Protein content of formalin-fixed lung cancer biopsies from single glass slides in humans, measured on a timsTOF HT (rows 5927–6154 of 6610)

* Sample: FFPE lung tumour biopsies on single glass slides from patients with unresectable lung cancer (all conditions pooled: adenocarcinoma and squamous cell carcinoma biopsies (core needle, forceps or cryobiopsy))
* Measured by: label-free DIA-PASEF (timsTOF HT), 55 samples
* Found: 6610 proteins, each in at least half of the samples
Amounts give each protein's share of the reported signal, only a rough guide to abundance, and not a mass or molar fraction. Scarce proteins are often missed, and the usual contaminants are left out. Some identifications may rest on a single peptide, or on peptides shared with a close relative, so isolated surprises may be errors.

rank,gene name,name,amount (ppm)
5927,FRK,Tyrosine-protein kinase FRK,13
5928,MFSD6,Major facilitator superfamily domain-containing protein 6,13
5929,YIPF2,Protein YIPF2,13
5930,SF3B5,Splicing factor 3B subunit 5,13
5931,INTS6,Integrator complex subunit 6,13
5932,GDF15,Growth/differentiation factor 15,13
5933,ITPKC,Inositol-trisphosphate 3-kinase C,13
5934,CCN1,CCN family member 1,13
5935,ABAT,"4-aminobutyrate aminotransferase, mitochondrial",13
5936,MT-ND3,NADH-ubiquinone oxidoreductase chain 3,13
5937,APOBEC3F,DNA dC->dU-editing enzyme APOBEC-3F,13
5938,PXDC1,PX domain-containing protein 1,13
5939,RFX1,MHC class II regulatory factor RFX1,13
5940,LAMA1,Laminin subunit alpha-1,13
5941,SPAG1,Sperm-associated antigen 1,13
5942,KIFC1,Kinesin-like protein KIFC1,13
5943,DHX58,ATP-dependent RNA helicase DHX58,13
5944,CDC42EP1,Cdc42 effector protein 1,13
5945,AGAP3,"Arf-GAP with GTPase, ANK repeat and PH domain-containing protein 3",13
5946,SPINT2,Kunitz-type protease inhibitor 2,13
5947,POLR1G,DNA-directed RNA polymerase I subunit RPA34,13
5948,ZNF346,Zinc finger protein 346,13
5949,VPS41,Vacuolar protein sorting-associated protein 41 homolog,13
5950,OLFML2B,Olfactomedin-like protein 2B,13
5951,PIK3CB,"Phosphatidylinositol 4,5-bisphosphate 3-kinase catalytic subunit beta isoform",13
5952,ANAPC4,Anaphase-promoting complex subunit 4,13
5953,TOR3A,Torsin-3A,13
5954,RFC1,Replication factor C subunit 1,13
5955,NSUN5,28S rRNA (cytosine-C(5))-methyltransferase,13
5956,PLEKHM2,Pleckstrin homology domain-containing family M member 2,13
5957,TBCD,Tubulin-specific chaperone D,13
5958,HERC1,Probable E3 ubiquitin-protein ligase HERC1,13
5959,CHMP1B,Charged multivesicular body protein 1b,13
5960,DMXL1,DmX-like protein 1,13
5961,HOMER1,Homer protein homolog 1,13
5962,PWP1,Periodic tryptophan protein 1 homolog,13
5963,TDRP,Testis development-related protein,13
5964,CDC123,Translation initiation factor eIF2 assembly protein,13
5965,NECAP1,Adaptin ear-binding coat-associated protein 1,13
5966,MINDY2,Ubiquitin carboxyl-terminal hydrolase MINDY-2,13
5967,TRAF7,E3 ubiquitin-protein ligase TRAF7,13
5968,ARSB,Arylsulfatase B,13
5969,PKLR,Pyruvate kinase PKLR,13
5970,CDC42BPG,Serine/threonine-protein kinase MRCK gamma,13
5971,HOMER3,Homer protein homolog 3,13
5972,ARHGEF10,Rho guanine nucleotide exchange factor 10,13
5973,MIF4GD,MIF4G domain-containing protein,13
5974,UBP1,Upstream-binding protein 1,13
5975,TAOK2,Serine/threonine-protein kinase TAO2,13
5976,FAM234A,Protein FAM234A,13
5977,CDKN1B,Cyclin-dependent kinase inhibitor 1B,13
5978,AHDC1,Transcription factor Gibbin,13
5979,NCOA7,Nuclear receptor coactivator 7,13
5980,ZNF318,Zinc finger protein 318,13
5981,GMEB2,Glucocorticoid modulatory element-binding protein 2,13
5982,GPATCH8,G patch domain-containing protein 8,13
5983,GRTP1,Growth hormone-regulated TBC protein 1,13
5984,EMP3,Epithelial membrane protein 3,12
5985,IRF3,Interferon regulatory factor 3,12
5986,THBD,Thrombomodulin,12
5987,FTSJ1,tRNA (cytidine(32)/guanosine(34)-2'-O)-methyltransferase,12
5988,MGAM,Maltase-glucoamylase,12
5989,ORC5,Origin recognition complex subunit 5,12
5990,ARPC1A,Actin-related protein 2/3 complex subunit 1A,12
5991,DNAAF10,Dynein axonemal assembly factor 10,12
5992,ABCC3,ATP-binding cassette sub-family C member 3,12
5993,CUL7,Cullin-7,12
5994,AFG2B,ATPase family gene 2 protein homolog B,12
5995,MTMR14,"Phosphatidylinositol-3,5-bisphosphate 3-phosphatase MTMR14",12
5996,TTC13,Tetratricopeptide repeat protein 13,12
5997,YJU2,Splicing factor YJU2,12
5998,GNB1L,Guanine nucleotide-binding protein subunit beta-like protein 1,12
5999,TAF3,Transcription initiation factor TFIID subunit 3,12
6000,GTPBP6,Putative GTP-binding protein 6,12
6001,NTHL1,Endonuclease III-like protein 1,12
6002,PLEKHG3,Pleckstrin homology domain-containing family G member 3,12
6003,CALHM5,Calcium homeostasis modulator protein 5,12
6004,TRIM38,E3 ubiquitin-protein ligase TRIM38,12
6005,AP1S3,AP-1 complex subunit sigma-3,12
6006,IPO11,Importin-11,12
6007,GNPNAT1,Glucosamine 6-phosphate N-acetyltransferase,12
6008,PHAX,Phosphorylated adapter RNA export protein,12
6009,WBP2,WW domain-binding protein 2,12
6010,HABP2,Factor VII-activating protease,12
6011,PEX11B,Peroxisomal membrane protein 11B,12
6012,HDAC3,Histone deacetylase 3,12
6013,CCDC102A,Coiled-coil domain-containing protein 102A,12
6014,P3H4,Endoplasmic reticulum protein SC65,12
6015,NKIRAS2,NF-kappa-B inhibitor-interacting Ras-like protein 2,12
6016,RAPGEF2,Rap guanine nucleotide exchange factor 2,12
6017,COMMD3,COMM domain-containing protein 3,12
6018,CHUK,Inhibitor of nuclear factor kappa-B kinase subunit alpha,12
6019,EIF2AK4,eIF-2-alpha kinase GCN2,12
6020,TGFBRAP1,Transforming growth factor-beta receptor-associated protein 1,12
6021,MSMO1,Methylsterol monooxygenase 1,12
6022,MTG1,Mitochondrial ribosome-associated GTPase 1,12
6023,NLE1,Notchless protein homolog 1,12
6024,RAMAC,RNA guanine-N7 methyltransferase activating subunit,12
6025,MRM1,"rRNA methyltransferase 1, mitochondrial",12
6026,CCDC88C,Protein Daple,12
6027,EARS2,"Nondiscriminating glutamyl-tRNA synthetase EARS2, mitochondrial",12
6028,WDR59,GATOR2 complex protein WDR59,12
6029,MRI1,Methylthioribose-1-phosphate isomerase,12
6030,CDCA8,Borealin,12
6031,FARP2,"FERM, ARHGEF and pleckstrin domain-containing protein 2",12
6032,PLEKHA6,Pleckstrin homology domain-containing family A member 6,12
6033,ANK2,Ankyrin-2,12
6034,CFHR2,Complement factor H-related protein 2,12
6035,RSRC2,Arginine/serine-rich coiled-coil protein 2,12
6036,UBAC1,Ubiquitin-associated domain-containing protein 1,12
6037,SESTD1,SEC14 domain and spectrin repeat-containing protein 1,12
6038,PYCR3,Pyrroline-5-carboxylate reductase 3,12
6039,HFE,Hereditary hemochromatosis protein,12
6040,MTHFR,Methylenetetrahydrofolate reductase (NADPH),12
6041,AP4E1,AP-4 complex subunit epsilon-1,12
6042,MCM3AP,Germinal-center associated nuclear protein,12
6043,MED4,Mediator of RNA polymerase II transcription subunit 4,12
6044,OASL,2'-5'-oligoadenylate synthase-like protein,12
6045,TBC1D22A,TBC1 domain family member 22A,12
6046,FAM8A1,Protein FAM8A1,12
6047,SEMA4C,Semaphorin-4C,12
6048,MOCS2,molybdenum cofactor synthesis 2,12
6049,DUS1L,tRNA-dihydrouridine(16/17) synthase [NAD(P)(+)]-like,12
6050,HPS3,BLOC-2 complex member HPS3,12
6051,PRMT3,Protein arginine N-methyltransferase 3,12
6052,PHAF1,Phagosome assembly factor 1,12
6053,H1-1,Histone H1.1,12
6054,RGS3,Regulator of G-protein signaling 3,12
6055,AFAP1L2,Actin filament-associated protein 1-like 2,12
6056,LIMK2,LIM domain kinase 2,12
6057,FUT11,GDP-fucose protein O-fucosyltransferase 4,12
6058,ASXL2,Putative Polycomb group protein ASXL2,12
6059,TMEM41A,Transmembrane protein 41A,12
6060,MADD,MAP kinase-activating death domain protein,12
6061,MRPS6,Small ribosomal subunit protein bS6m,12
6062,MON1B,Vacuolar fusion protein MON1 homolog B,12
6063,EXOC3L2,Exocyst complex component 3-like protein 2,12
6064,ETFRF1,Electron transfer flavoprotein regulatory factor 1,12
6065,NHEJ1,Non-homologous end-joining factor 1,12
6066,LPIN1,Phosphatidate phosphatase LPIN1,12
6067,ROBO1,Roundabout homolog 1,12
6068,MTUS1,Microtubule-associated tumor suppressor 1,12
6069,ITPKB,Inositol-trisphosphate 3-kinase B,12
6070,ADAM15,Disintegrin and metalloproteinase domain-containing protein 15,12
6071,GRHL2,Grainyhead-like protein 2 homolog,12
6072,DENND3,DENN domain-containing protein 3,12
6073,KEAP1,Kelch-like ECH-associated protein 1,12
6074,KBTBD11,Kelch repeat and BTB domain-containing protein 11,12
6075,CYLD,Ubiquitin carboxyl-terminal hydrolase CYLD,12
6076,KIF3B,Kinesin-like protein KIF3B,11
6077,RACGAP1,Rac GTPase-activating protein 1,11
6078,PIBF1,Progesterone-induced-blocking factor 1,11
6079,INTS9,Integrator complex subunit 9,11
6080,RGS12,Regulator of G-protein signaling 12,11
6081,TAF9B,Transcription initiation factor TFIID subunit 9B,11
6082,NBEAL1,Neurobeachin-like protein 1,11
6083,S100B,Protein S100-B,11
6084,FAS,Tumor necrosis factor receptor superfamily member 6,11
6085,PGLYRP1,Peptidoglycan recognition protein 1,11
6086,ARHGAP32,Rho GTPase-activating protein 32,11
6087,HEPH,Hephaestin,11
6088,SYVN1,E3 ubiquitin-protein ligase synoviolin,11
6089,CRNN,Cornulin,11
6090,FCN2,Ficolin-2,11
6091,RNASE6,Ribonuclease K6,11
6092,DNAJB14,DnaJ homolog subfamily B member 14,11
6093,GINS4,DNA replication complex GINS protein SLD5,11
6094,DNAH14,Dynein axonemal heavy chain 14,11
6095,DOP1B,Protein DOP1B,11
6096,CCNH,Cyclin-H,11
6097,DYM,Dymeclin,11
6098,USP36,Ubiquitin carboxyl-terminal hydrolase 36,11
6099,YES1,Tyrosine-protein kinase Yes,11
6100,ACTR5,Actin-related protein 5,11
6101,NRIP2,Nuclear receptor-interacting protein 2,11
6102,GAS2L1,GAS2-like protein 1,11
6103,HBZ,Hemoglobin subunit zeta,11
6104,LPIN3,Phosphatidate phosphatase LPIN3,11
6105,TRIT1,tRNA dimethylallyltransferase,11
6106,MPZL2,Myelin protein zero-like protein 2,11
6107,HECTD4,Probable E3 ubiquitin-protein ligase HECTD4,11
6108,IQUB,IQ motif and ubiquitin-like domain-containing protein,11
6109,UBE2Q1,Ubiquitin-conjugating enzyme E2 Q1,11
6110,UBE2J2,Ubiquitin-conjugating enzyme E2 J2,11
6111,KIAA1671,Uncharacterized protein KIAA1671,11
6112,PRXL2B,Prostamide/prostaglandin F synthase,11
6113,RASGRP4,RAS guanyl-releasing protein 4,11
6114,TMEM120A,Transmembrane protein 120A,11
6115,BLOC1S4,Biogenesis of lysosome-related organelles complex 1 subunit 4,11
6116,GSPT2,Eukaryotic peptide chain release factor GTP-binding subunit ERF3B,11
6117,MTSS1,Protein MTSS 1,11
6118,MED27,Mediator of RNA polymerase II transcription subunit 27,11
6119,AP4M1,AP-4 complex subunit mu-1,11
6120,TTC27,Tetratricopeptide repeat protein 27,11
6121,ZFAND2B,AN1-type zinc finger protein 2B,11
6122,PHF10,PHD finger protein 10,11
6123,DHX33,ATP-dependent RNA helicase DHX33,11
6124,IFT172,Intraflagellar transport protein 172 homolog,11
6125,KIAA1143,Uncharacterized protein KIAA1143,11
6126,NUDT1,Oxidized purine nucleoside triphosphate hydrolase,11
6127,IFT57,Intraflagellar transport protein 57 homolog,11
6128,HOOK2,Protein Hook homolog 2,11
6129,CTH,Cystathionine gamma-lyase,11
6130,PANK2,"Pantothenate kinase 2, mitochondrial",11
6131,MED25,Mediator of RNA polymerase II transcription subunit 25,11
6132,RBP7,Retinoid-binding protein 7,11
6133,POMP,Proteasome maturation protein,11
6134,VAMP4,Vesicle-associated membrane protein 4,11
6135,TREML1,Trem-like transcript 1 protein,11
6136,BAP1,Ubiquitin carboxyl-terminal hydrolase BAP1,11
6137,RREB1,Ras-responsive element-binding protein 1,11
6138,BCAS1,Breast carcinoma-amplified sequence 1,11
6139,SPIRE1,Protein spire homolog 1,11
6140,TGFB2,Transforming growth factor beta-2 proprotein,11
6141,PRPF40B,Pre-mRNA-processing factor 40 homolog B,11
6142,RPAP1,RNA polymerase II-associated protein 1,11
6143,MRPL42,Large ribosomal subunit protein mL42,11
6144,NXT1,NTF2-related export protein 1,11
6145,CIZ1,Cip1-interacting zinc finger protein,11
6146,LTB4R,Leukotriene B4 receptor 1,11
6147,FAM174A,Membrane protein FAM174A,11
6148,ZMAT2,Zinc finger matrin-type protein 2,11
6149,SECISBP2L,Selenocysteine insertion sequence-binding protein 2-like,11
6150,ADAM9,Disintegrin and metalloproteinase domain-containing protein 9,11
6151,B4GALT4,"Beta-1,4-galactosyltransferase 4",11
6152,TCAF1,TRPM8 channel-associated factor 1,11
6153,DCAF5,DDB1- and CUL4-associated factor 5,11
6154,CRLF1,Cytokine receptor-like factor 1,11